**ATP6V1D (Uncharacterized protein), Equus caballus**

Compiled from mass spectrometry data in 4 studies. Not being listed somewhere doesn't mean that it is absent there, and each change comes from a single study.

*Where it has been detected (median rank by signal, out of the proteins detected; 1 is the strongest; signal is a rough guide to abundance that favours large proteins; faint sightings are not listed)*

- myofibroblasts — #1200 of 3200 (1 study)
- articular cartilage — #1400 of 3000 (1 study)
- endometrium — #1300 of 2000 (1 study)
- right atrium — #1900 of 4800 (1 study)
- right ventricle — #2000 of 4600 (1 study)
- left atrium — #2100 of 4500 (1 study)
- left ventricle — #2200 of 4500 (1 study)